Title: Biotinylated hemolymph proteins from Drosophila larvae with ER-lumen BirA*G3 labeling in the fat body versus a no-ligase control

A fat body driver (Gnmt-Gal4) expressed an ER-lumen-targeted biotin ligase, BirA*G3-ER, in Drosophila larvae fed biotin. The ligase tags proteins as they pass through the secretory pathway, so proteins the fat body secretes carry biotin when they reach the hemolymph. Hemolymph was collected from larvae without wing disc ablation, at the time point matching the start of disc repair. Biotinylated proteins were captured on NeutrAvidin beads and compared with larvae expressing lacZ and no ligase, whose captures reflect naturally biotinylated proteins and nonspecific binding to the beads.

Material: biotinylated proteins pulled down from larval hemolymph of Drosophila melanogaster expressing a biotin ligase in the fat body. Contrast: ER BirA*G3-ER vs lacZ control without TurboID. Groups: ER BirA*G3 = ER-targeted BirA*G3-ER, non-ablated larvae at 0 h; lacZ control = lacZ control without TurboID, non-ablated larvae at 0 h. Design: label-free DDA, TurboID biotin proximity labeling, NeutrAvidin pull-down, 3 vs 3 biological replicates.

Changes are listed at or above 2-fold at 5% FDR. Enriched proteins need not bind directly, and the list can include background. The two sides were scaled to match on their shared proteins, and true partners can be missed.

Of 138 proteins tested, 55 were enriched.

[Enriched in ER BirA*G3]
gene	protein_id	protein	factor	replicates_agreeing
LanA	Q00174	Laminin subunit alpha	350x	3/3
Lsp1beta	X2J8F5	Larval serum protein 1 beta, isoform B	350x	3/3
teq	Q9VSU2	Tequila, isoform G	320x	3/3
cv-d	Q9VF24	Crossveinless d	310x	3/3
CG9691	Q9W306	CG9691, isoform A	310x	3/3
CG5390-RA	Q9VL01	CG5390, isoform A	200x	3/3
Lsp2	X2JCV2	Larval serum protein 2, isoform B	160x	3/3
CG2444	Q9VYV6	CG2444, isoform A	160x	3/3
Lsp1gamma	P11997	Larval serum protein 1 gamma chain	140x	3/3
Lsp1alpha	P11995	Larval serum protein 1 alpha chain	140x	3/3
CG9281	Q9VXR5	CG9281, isoform B	130x	3/3
vir-1	Q0E8R1	FI07211p	120x	3/3
Irc	Q9VEP8	GH11385p	110x	3/3
Idgf4	Q9W303	Chitinase-like protein Idgf4	110x	3/3
Obp99b	D1FYT3	GEO09079p1	97x	3/3
Tep2	Q9NFV7	CD109 antigen	89x	3/3
fon	Q9VIX7	Fondue, isoform B	63x	3/3
Adgf-D	Q9VFS1	Adenosine deaminase-related growth factor D	63x	3/3
ERp60	Q3YMU0	Protein disulfide-isomerase	59x	3/3
Tep4	M9PDR0	Thioester-containing protein 4, isoform C	52x	3/3
CG5080	Q7K3E2	CG5080, isoform A	43x	3/3
GNBP3	Q9NHA8	Gram-negative bacteria-binding protein 3	41x	3/3
Nplp2	A0A0S0WH10	Neuropeptide-like 2, isoform C	39x	3/3
CG4408	Q9VCM8	CG4408, isoform A	37x	3/3
apolpp	Q9V496	Apolipophorins	31x	3/3
CG9331	Q8SZU0	CG9331, isoform C	28x	3/3
Arlr	Q9VZ49	Endoribonuclease Arlr	24x	3/3
Apoltp	Q7KTG2	Apolipoprotein lipid transfer particle	23x	3/3
CG4670	Q7JQR3	Sulfhydryl oxidase	23x	3/3
Spn42Da	Q7K8Y5	Serpin 4	19x	3/3
Dmel\CG3246	Q9VQR0	FI04421p	16x	3/3
Fbp1	Q04691	Fat-body protein 1	15x	3/3
Obp99c	Q9VAI9	GEO07291p1	14x	3/3
Hayan	A8JUP7	Serine protease Hayan	12x	3/3
Idgf6	Q23997	Imaginal disk growth factor 6	12x	3/3
CCT2	Q9W392	T-complex protein 1 subunit beta	11x	3/3
Hml	M9PCE5	Hemolectin, isoform B	10x	3/3
Spn43Ab	A1Z6V5	FI01422p	7.8x	3/3
Tig	X2JDD7	Tiggrin, isoform B	7.7x	3/3
eIF3a	Q9VN25	Eukaryotic translation initiation factor 3 subunit A	6.6x	3/3
Lpin	A8DY69	Lipin isoform K	6x	3/3
Hsc70-4	P11147	Heat shock 70 kDa protein cognate 4	4.3x	3/3
Gel	Q07171	Gelsolin	4.3x	3/3
Gapdh1	P07486	Glyceraldehyde-3-phosphate dehydrogenase 1	2.2x	3/3
FASN1	B7Z001	Fatty acid synthase 1, isoform C	2.1x	3/3

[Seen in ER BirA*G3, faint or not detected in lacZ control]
gene	protein_id	protein_name	replicates_detected
Pdi	X2JGP4	Protein disulfide-isomerase	3/3
Fer2LCH	A0A0B4KHF0	Ferritin	3/3
Dmel\CG16713	Q9VQT7	RH15675p	3/3
Fer1HCH	Q7KRU8	Ferritin heavy chain	3/3
vkg	Q9VMV5	Viking, isoform A	3/3
Nepl6	Q9VME2	LP16634p	3/3
Col4a1	P08120	Collagen alpha-1(IV) chain	3/3
CG43742	A0A0B4KFF2	Peptidase S1 domain-containing protein	3/3
LanB2	P15215	Laminin subunit gamma-1	3/3
LManII	Q8IPB7	Alpha-mannosidase	3/3

Laminin A and the larval serum proteins (Lsp1 alpha, beta and gamma, Lsp2) are among the most enriched, and the apolipophorins and Apoltp are also gained. Basement membrane components (laminin subunits, collagen IV and Viking) and immune factors such as Tep2, Tep4 and GNBP3 are also enriched, and the ferritin subunits were captured only with the ligase. The ER-resident chaperones Pdi and ERp60 probably reflect labeling inside the ER lumen itself, and enrichment reflects the extent of labeling and capture rather than how abundant a protein is in the hemolymph.